Title: Protein composition of the nerve root region of human lumbar dorsal root ganglia [1-362 of 8327]

Lumbar dorsal root ganglia were recovered from adult organ donors with no recorded pain or neuropathy. During dissection, the nerve tissue extending from the ganglion core was cut away with a scalpel and processed separately by label-free DIA-PASEF proteomics. This region is expected to consist mostly of axons wrapped by myelinating Schwann cells, with few or no neuronal cell bodies.

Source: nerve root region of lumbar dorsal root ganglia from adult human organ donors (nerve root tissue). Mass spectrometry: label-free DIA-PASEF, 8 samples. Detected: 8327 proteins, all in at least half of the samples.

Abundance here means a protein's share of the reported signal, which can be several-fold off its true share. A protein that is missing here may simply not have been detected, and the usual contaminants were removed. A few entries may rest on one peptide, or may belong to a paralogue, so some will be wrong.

Rank	Gene	Description	Share (ppm)
1	PMP2	Myelin P2 protein	18000
2	ALB	Albumin	12000
3	MBP	Myelin basic protein	11000
4	MPZ	Myelin protein P0	11000
5	DCN	Decorin	11000
6	OGN	Mimecan	10000
7	DES	Desmin	9600
8	VIM	Vimentin	9400
9	PRX	Periaxin	9300
10	ANXA2	Annexin A2	8000
11	H2BC5	Histone H2B type 1-D	7300
12	HBB	Hemoglobin subunit beta	7100
13	ACTB	Actin, cytoplasmic 1	7100
14	APOD	Apolipoprotein D	6800
15	INA	Alpha-internexin	6600
16	NEFL	Neurofilament light polypeptide	6200
17	IGHG1	Immunoglobulin heavy constant gamma 1	6200
18	H1-2	Histone H1.2	6100
19	NEFH	Neurofilament heavy polypeptide	5400
20	PRELP	Prolargin	5100
21	TUBA1A	Tubulin alpha-1A chain	5000
22	PPIA	Peptidyl-prolyl cis-trans isomerase A	4900
23	GAPDH	Glyceraldehyde-3-phosphate dehydrogenase	4800
24	H4C1	Histone H4	4800
25	GFAP	Glial fibrillary acidic protein	4700
26	SERPINA1	Alpha-1-antitrypsin	4500
27	NEFM	Neurofilament medium polypeptide	4500
28	IGKC	Immunoglobulin kappa constant	4400
29	ORM1	Alpha-1-acid glycoprotein 1	4400
30	H2AC21	Histone H2A type 2-B	4400
31	LUM	Lumican	4300
32	IGLC7	Immunoglobulin lambda constant 7	4200
33	PRPH	Peripherin	4000
34	TUBB	Tubulin beta chain	4000
35	TUBB2A	Tubulin beta-2A chain	3800
36	COL6A3	Collagen alpha-3(VI) chain	3700
37	LGALS1	Galectin-1	3700
38	IGHG2	Immunoglobulin heavy constant gamma 2	3700
39	COL6A1	Collagen alpha-1(VI) chain	3600
40	CNP	2',3'-cyclic-nucleotide 3'-phosphodiesterase	3600
41	H2AC11	Histone H2A type 1	3600
42	AHNAK	Neuroblast differentiation-associated protein AHNAK	3500
43	BGN	Biglycan	3400
44	IGLC2	Immunoglobulin lambda constant 2	3400
45	SERPINA3	Alpha-1-antichymotrypsin	3300
46	APOA1	Apolipoprotein A-I	3300
47	AKR1B1	Aldo-keto reductase family 1 member B1	3300
48	COL6A2	Collagen alpha-2(VI) chain	3300
49	TPM1	Tropomyosin alpha-1 chain	3300
50	ENO1	Alpha-enolase	3200
51	HPX	Hemopexin	3100
52	TUBB3	Tubulin beta-3 chain	3100
53	ANXA5	Annexin A5	3100
54	H1-0	Histone H1.0	3100
55	H1-1	Histone H1.1	3000
56	TF	Serotransferrin	3000
57	PKM	Pyruvate kinase PKM	3000
58	PEBP1	Phosphatidylethanolamine-binding protein 1	3000
59	HP	Haptoglobin	2900
60	PRDX6	Peroxiredoxin-6	2900
61	VTN	Vitronectin	2900
62	FGA	Fibrinogen alpha chain	2800
63	FGB	Fibrinogen beta chain	2700
64	LMNA	Prelamin-A/C	2700
65	FTH1	Ferritin heavy chain	2600
66	FGG	Fibrinogen gamma chain	2600
67	IGHA1	Immunoglobulin heavy constant alpha 1	2500
68	ALDOA	Fructose-bisphosphate aldolase A	2500
69	PARK7	Parkinson disease protein 7	2400
70	UCHL1	Ubiquitin carboxyl-terminal hydrolase isozyme L1	2400
71	C3	Complement C3	2400
72	UBB	Polyubiquitin-B	2300
73	ATP5F1B	ATP synthase F(1) complex subunit beta, mitochondrial	2300
74	PLP1	Myelin proteolipid protein	2200
75	CRYAB	Alpha-crystallin B chain	2200
76	HSP90AB1	Heat shock protein HSP 90-beta	2100
77	YWHAZ	14-3-3 protein zeta/delta	2100
78	GSN	Gelsolin	2100
79	TPM2	Tropomyosin beta chain	2100
80	PKLR	Pyruvate kinase PKLR	2000
81	EPB41L2	Band 4.1-like protein 2	2000
82	TPM4	Tropomyosin alpha-4 chain	2000
83	PRDX1	Peroxiredoxin-1	2000
84	DPYSL2	Dihydropyrimidinase-related protein 2	2000
85	YWHAG	14-3-3 protein gamma	1900
86	GNB1	Guanine nucleotide-binding protein G(I)/G(S)/G(T) subunit beta-1	1900
87	COL1A2	Collagen alpha-2(I) chain	1900
88	HSP90AA1	Heat shock protein HSP 90-alpha	1900
89	EEF1A2	Elongation factor 1-alpha 2	1800
90	TGFBI	Transforming growth factor-beta-induced protein ig-h3	1800
91	HSPA1A	Heat shock 70 kDa protein 1A	1800
92	CFL1	Cofilin-1	1800
93	HBA1	Hemoglobin subunit alpha	1800
94	COL1A1	Collagen alpha-1(I) chain	1800
95	ARHGDIA	Rho GDP-dissociation inhibitor 1	1800
96	HSPA8	Heat shock cognate 71 kDa protein	1800
97	CADM4	Cell adhesion molecule 4	1800
98	CALM1	Calmodulin-1	1800
99	CRMP1	Dihydropyrimidinase-related protein 1	1700
100	LDHA	L-lactate dehydrogenase A chain	1700
101	LAMC1	Laminin subunit gamma-1	1700
102	ORM2	Alpha-1-acid glycoprotein 2	1700
103	MDH1	Malate dehydrogenase, cytoplasmic	1700
104	SLC2A1	Solute carrier family 2, facilitated glucose transporter member 1	1600
105	YWHAE	14-3-3 protein epsilon	1600
106	PGAM1	Phosphoglycerate mutase 1	1600
107	LDHB	L-lactate dehydrogenase B chain	1600
108	GDI1	Rab GDP dissociation inhibitor alpha	1600
109	IGLC1	Immunoglobulin lambda constant 1	1600
110	H1-4	Histone H1.4	1600
111	ANXA6	Annexin A6	1600
112	LAMB1	Laminin subunit beta-1	1500
113	PFN1	Profilin-1	1500
114	COL14A1	Collagen alpha-1(XIV) chain	1500
115	EPPK1	Epiplakin	1500
116	RAB10	Ras-related protein Rab-10	1500
117	ACTG2	Actin, gamma-enteric smooth muscle	1500
118	NID1	Nidogen-1	1500
119	MDH2	Malate dehydrogenase, mitochondrial	1500
120	TXN	Thioredoxin	1500
121	SOD1	Superoxide dismutase [Cu-Zn]	1500
122	MYH9	Myosin-9	1400
123	GNAI2	Guanine nucleotide-binding protein G(i) subunit alpha-2	1400
124	CD9	CD9 antigen	1400
125	ANXA4	Annexin A4	1400
126	HSPG2	Basement membrane-specific heparan sulfate proteoglycan core protein	1400
127	RHOA	Transforming protein RhoA	1400
128	ATP5F1A	ATP synthase F(1) complex subunit alpha, mitochondrial	1400
129	ADH1B	All-trans-retinol dehydrogenase [NAD(+)] ADH1B	1400
130	MAP1B	Microtubule-associated protein 1B	1400
131	CAVIN1	Caveolae-associated protein 1	1400
132	YWHAB	14-3-3 protein beta/alpha	1300
133	ALDH1A1	Aldehyde dehydrogenase 1A1	1300
134	ARF3	ADP-ribosylation factor 3	1300
135	RAC1	Ras-related C3 botulinum toxin substrate 1	1300
136	SERPING1	Plasma protease C1 inhibitor	1300
137	S100A10	Protein S100-A10	1300
138	HNRNPA2B1	Heterogeneous nuclear ribonucleoproteins A2/B1	1300
139	DPT	Dermatopontin	1300
140	COL4A2	Collagen alpha-2(IV) chain	1300
141	HSPA2	Heat shock-related 70 kDa protein 2	1300
142	PDIA3	Protein disulfide-isomerase A3	1300
143	LAMB2	Laminin subunit beta-2	1200
144	VAT1	Synaptic vesicle membrane protein VAT-1 homolog	1200
145	CAPZB	F-actin-capping protein subunit beta	1200
146	ATP1B1	Sodium/potassium-transporting ATPase subunit beta-1	1200
147	SNCG	Gamma-synuclein	1200
148	C4A	Complement C4-A	1200
149	RDX	Radixin	1200
150	PGK1	Phosphoglycerate kinase 1	1200
151	SPTAN1	Spectrin alpha chain, non-erythrocytic 1	1200
152	COL28A1	Collagen alpha-1(XXVIII) chain	1200
153	APCS	Serum amyloid P-component	1200
154	SLC25A4	ADP/ATP translocase 1	1200
155	MAP4	Microtubule-associated protein 4	1100
156	NID2	Nidogen-2	1100
157	CAP1	Adenylyl cyclase-associated protein 1	1100
158	TUBB4B	Tubulin beta-4B chain	1100
159	GC	Vitamin D-binding protein	1100
160	SOD3	Extracellular superoxide dismutase [Cu-Zn]	1100
161	SLC25A3	Solute carrier family 25 member 3	1100
162	TPM3	Tropomyosin alpha-3 chain	1100
163	ALDOC	Fructose-bisphosphate aldolase C	1100
164	TNNC2	Troponin C, skeletal muscle	1100
165	RTN4	Reticulon-4	1100
166	PRDX2	Peroxiredoxin-2	1100
167	ACTN4	Alpha-actinin-4	1100
168	IGHA2	Immunoglobulin heavy constant alpha 2	1100
169	SPTBN1	Spectrin beta chain, non-erythrocytic 1	1100
170	FLNA	Filamin-A	1100
171	ANXA1	Annexin A1	1100
172	DYNLL1	Dynein light chain 1, cytoplasmic	1100
173	HSPB1	Heat shock protein beta-1	1100
174	LAMA2	Laminin subunit alpha-2	1100
175	WDR1	WD repeat-containing protein 1	1100
176	PLEC	Plectin	1100
177	SLC25A5	ADP/ATP translocase 2	1100
178	RAP1A	Ras-related protein Rap-1A	1000
179	TALDO1	Transaldolase	1000
180	HSPA5	Endoplasmic reticulum chaperone BiP	1000
181	APOH	Beta-2-glycoprotein 1	1000
182	GNAI1	Guanine nucleotide-binding protein G(i) subunit alpha-1	1000
183	CLU	Clusterin	1000
184	TPI1	Triosephosphate isomerase	1000
185	HSP90B1	Endoplasmin	1000
186	FN1	Fibronectin	1000
187	HSPE1	10 kDa heat shock protein, mitochondrial	1000
188	DDAH1	N(G),N(G)-dimethylarginine dimethylaminohydrolase 1	1000
189	IGKV3-11	Immunoglobulin kappa variable 3-11	1000
190	MYH10	Myosin-10	1000
191	ASPN	Asporin	990
192	CTSD	Cathepsin D	990
193	SOD2	Superoxide dismutase [Mn], mitochondrial	980
194	H3-2		980
195	RAB1A	Ras-related protein Rab-1A	980
196	LRG1	Leucine-rich alpha-2-glycoprotein	970
197	EFTUD2	116 kDa U5 small nuclear ribonucleoprotein component	970
198	MYL6	Myosin light polypeptide 6	970
199	CAV1	Caveolin-1	970
200	ACOT7	Cytosolic acyl coenzyme A thioester hydrolase	970
201	PPIB	Peptidyl-prolyl cis-trans isomerase B	960
202	H2BU1		960
203	TUBB4A	Tubulin beta-4A chain	950
204	ACTG1	Actin, cytoplasmic 2	950
205	S100A1	Protein S100-A1	940
206	HPR	Haptoglobin-related protein	940
207	GSTM2	Glutathione S-transferase Mu 2	930
208	CSRP1	Cysteine and glycine-rich protein 1	930
209	BCAS1	Breast carcinoma-amplified sequence 1	930
210	CBR1	Carbonyl reductase [NADPH] 1	930
211	CANX	Calnexin	930
212	FLNB	Filamin-B	930
213	RAN	GTP-binding nuclear protein Ran	920
214	TAGLN	Transgelin	920
215	CNDP2	Cytosolic non-specific dipeptidase	910
216	MED23	Mediator of RNA polymerase II transcription subunit 23	910
217	IGKV3-7	Probable non-functional immunoglobulin kappa variable 3-7	910
218	PUS7	Pseudouridylate synthase 7 homolog	910
219	CFB	Complement factor B	860
220	TKT	Transketolase	860
221	ATP1A1	Sodium/potassium-transporting ATPase subunit alpha-1	850
222	A2M	Alpha-2-macroglobulin	830
223	HP1BP3	Heterochromatin protein 1-binding protein 3	820
224	MYL9	Myosin regulatory light polypeptide 9	820
225	LAMA4	Laminin subunit alpha-4	810
226	EPB41L3	Band 4.1-like protein 3	800
227	NDRG1	Protein NDRG1	790
228	FMOD	Fibromodulin	780
229	STMN1	Stathmin	780
230	MACROH2A1	Core histone macro-H2A.1	770
231	IGHG4	Immunoglobulin heavy constant gamma 4	770
232	SPTB	Spectrin beta chain, erythrocytic	760
233	RAB5A	Ras-related protein Rab-5A	760
234	TUBA4A	Tubulin alpha-4A chain	760
235	VCL	Vinculin	760
236	H1-5	Histone H1.5	760
237	MYH11	Myosin-11	740
238	CD47	Leukocyte surface antigen CD47	740
239	AZGP1	Zinc-alpha-2-glycoprotein	740
240	HSPA12A	Heat shock 70 kDa protein 12A	730
241	EEF1A1	Elongation factor 1-alpha 1	730
242	HNRNPC	Heterogeneous nuclear ribonucleoproteins C1/C2	730
243	SVIP	Small VCP/p97-interacting protein	730
244	RPS3	Small ribosomal subunit protein uS3	720
245	PTGDS	Prostaglandin-H2 D-isomerase	710
246	KCTD12	BTB/POZ domain-containing protein KCTD12	710
247	APOE	Apolipoprotein E	710
248	COL18A1	Collagen alpha-1(XVIII) chain	700
249	IGLL5	Immunoglobulin lambda-like polypeptide 5	700
250	GNA11	Guanine nucleotide-binding protein subunit alpha-11	700
251	SERPINC1	Antithrombin-III	700
252	YWHAH	14-3-3 protein eta	700
253	FSCN1	Fascin	700
254	MSN	Moesin	700
255	CRP	C-reactive protein	680
256	VCP	Transitional endoplasmic reticulum ATPase	680
257	HSPA9	Stress-70 protein, mitochondrial	680
258	OLFML1	Olfactomedin-like protein 1	670
259	ITIH1	Inter-alpha-trypsin inhibitor heavy chain H1	670
260	BCAM	Basal cell adhesion molecule	670
261	GSTP1	Glutathione S-transferase P	650
262	SH3BGRL3	SH3 domain-binding glutamic acid-rich-like protein 3	650
263	ALDH6A1	Methylmalonate-semialdehyde/malonate-semialdehyde dehydrogenase [acylating], mitochondrial	650
264	MACF1		650
265	FBLN5	Fibulin-5	650
266	ACTA1	Actin, alpha skeletal muscle	640
267	BLVRB	Flavin reductase (NADPH)	640
268	TRAP1	Heat shock protein 75 kDa, mitochondrial	640
269	ANXA3	Annexin A3	630
270	SAMHD1	Deoxynucleoside triphosphate triphosphohydrolase SAMHD1	630
271	SORBS1	Sorbin and SH3 domain-containing protein 1	620
272	CAPS	Calcyphosin	620
273	CFL2	Cofilin-2	620
274	CLIC1	Chloride intracellular channel protein 1	620
275	ACTN1	Alpha-actinin-1	610
276	USF3	Basic helix-loop-helix domain-containing protein USF3	610
277	HINT1	Adenosine 5'-monophosphoramidase HINT1	610
278	GPI	Glucose-6-phosphate isomerase	610
279	AHNAK2	Protein AHNAK2	610
280	ITIH2	Inter-alpha-trypsin inhibitor heavy chain H2	610
281	EPHX1	Epoxide hydrolase 1	610
282	FBN1	Fibrillin-1	610
283	LCP1	Plastin-2	600
284	TNXB	Tenascin-X	600
285	LMNB2	Lamin-B2	600
286	EHD2	EH domain-containing protein 2	600
287	VAT1L	Synaptic vesicle membrane protein VAT-1 homolog-like	600
288	DPYSL3	Dihydropyrimidinase-related protein 3	600
289	ATP5MF	ATP synthase F(0) complex subunit f, mitochondrial	600
290	KRAS	GTPase KRas	600
291	NCL	Nucleolin	590
292	GSTO1	Glutathione S-transferase omega-1	590
293	SEPTIN2	Septin-2	590
294	F13A1	Coagulation factor XIII A chain	590
295	CP	Ceruloplasmin	590
296	LAMA1	Laminin subunit alpha-1	590
297	CYB5R2	NADH-cytochrome b5 reductase 2	590
298	TUBB2B	Tubulin beta-2B chain	580
299	IGKV4-1	Immunoglobulin kappa variable 4-1	580
300	ITGB1	Integrin beta-1	580
301	CALR	Calreticulin	580
302	FKBP2	Peptidyl-prolyl cis-trans isomerase FKBP2	570
303	HNRNPU	Heterogeneous nuclear ribonucleoprotein U	570
304	CKB	Creatine kinase B-type	560
305	NME2	Nucleoside diphosphate kinase B	560
306	ADAM10	Disintegrin and metalloproteinase domain-containing protein 10	560
307	EZR	Ezrin	560
308	ACTBL2	Beta-actin-like protein 2	560
309	CDC42	Cell division control protein 42 homolog	560
310	ARPC4	Actin-related protein 2/3 complex subunit 4	560
311	OLFML3	Olfactomedin-like protein 3	550
312	GLO1	Lactoylglutathione lyase	550
313	ITGB4	Integrin beta-4	550
314	DDAH2	Putative hydrolase DDAH2	540
315	RAB12	Ras-related protein Rab-12	540
316	RPL23A	Large ribosomal subunit protein uL23	540
317	ATP5MG	ATP synthase F(0) complex subunit g, mitochondrial	540
318	ESD	S-formylglutathione hydrolase	540
319	FGF1	Fibroblast growth factor 1	540
320	CLTC	Clathrin heavy chain 1	540
321	AGT	Angiotensinogen	540
322	RAB7A	Ras-related protein Rab-7a	540
323	CA1	Carbonic anhydrase 1	540
324	UBA1	Ubiquitin-like modifier-activating enzyme 1	530
325	RPS25	Small ribosomal subunit protein eS25	530
326	HNRNPA1	Heterogeneous nuclear ribonucleoprotein A1	530
327	P4HB	Protein disulfide-isomerase	530
328	LMNB1	Lamin-B1	530
329	ALDH9A1	4-trimethylaminobutyraldehyde dehydrogenase	520
330	EHD1	EH domain-containing protein 1	520
331	SEPTIN7	Septin-7	520
332	TUFM	Elongation factor Tu, mitochondrial	510
333	CFH	Complement factor H	510
334	KNG1	Kininogen-1	500
335	IGHM	Immunoglobulin heavy constant mu	500
336	ARL6IP5	PRA1 family protein 3	500
337	CADM3	Cell adhesion molecule 3	500
338	CAPZA1	F-actin-capping protein subunit alpha-1	500
339	MAP1A	Microtubule-associated protein 1A	500
340	ENO2	Gamma-enolase	500
341	ATP1A3	Sodium/potassium-transporting ATPase subunit alpha-3	490
342	MAPK1	Mitogen-activated protein kinase 1	490
343	IGKV2-29	Immunoglobulin kappa variable 2-29	490
344	C4B	Complement C4-B	490
345	RPL27A	Large ribosomal subunit protein uL15	490
346	PRDX5	Peroxiredoxin-5, mitochondrial	490
347	PRKCA	Protein kinase C alpha type	490
348	SERPINB9	Serpin B9	480
349	TSPAN8	Tetraspanin-8	480
350	RSU1	Ras suppressor protein 1	480
351	SERPINB6	Serpin B6	480
352	LGALS3	Galectin-3	480
353	S100B	Protein S100-B	480
354	EEF2	Elongation factor 2	470
355	COL12A1	Collagen alpha-1(XII) chain	470
356	ITGA6	Integrin alpha-6	470
357	CALD1	Caldesmon	470
358	SLC44A2	Choline transporter-like protein 2	470
359	FTL	Ferritin light chain	470
360	TPSAB1	Tryptase alpha/beta-1	470
361	HNRNPK	Heterogeneous nuclear ribonucleoprotein K	460
362	CSTB	Cystatin-B	460

Structural myelin proteins lead the list, with myelin P2 protein, myelin basic protein, myelin protein P0, periaxin and CNP all ranking high, as expected for myelinated axons. Collagen VI chains and small proteoglycans such as decorin, mimecan, lumican, prolargin and biglycan reflect the connective tissue sheaths of nerve. The region was separated only roughly from the ganglion, so some ganglion tissue may be included, and plasma proteins such as albumin, immunoglobulins and hemoglobin come from blood in the tissue.